## CSE1L (Exportin-2), Gallus gallus

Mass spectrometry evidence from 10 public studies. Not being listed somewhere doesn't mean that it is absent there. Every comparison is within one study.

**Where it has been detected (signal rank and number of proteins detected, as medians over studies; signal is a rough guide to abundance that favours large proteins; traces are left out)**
* DT40 cells; rank 61 of 5100 (2 studies, 43 to 79)
* chondrogenic micromass culture; rank 260 of 5900 (1 study)
* midbrain; rank 420 of 5800 (1 study)
* brain; rank 550 of 6300 (1 study)
* bursa of Fabricius (Gallus gallus with Reticuloendotheliosis virus); rank 990 of 5600 (1 study)
* embryonic fibroblasts; rank 650 of 2300 (1 study)
* liver; rank 1000 of 3300 (2 studies, 800 to 1300)
* breast muscle; rank 840 of 1300 (1 study)

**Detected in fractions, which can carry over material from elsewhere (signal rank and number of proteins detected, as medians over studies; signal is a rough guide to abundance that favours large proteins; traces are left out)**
* DT40 cells, chromatin; rank 430 of 4200 (1 study)

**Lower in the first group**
* chondrogenic micromass cultures from chicken embryonic limb bud chondroprogenitor cells; day 15 vs day 1 of chondrogenic culture: 2.7× (n=3)
* chondrogenic micromass cultures from chicken embryonic limb bud chondroprogenitor cells; day 6 vs day 1 of chondrogenic culture: 2.5× (n=3)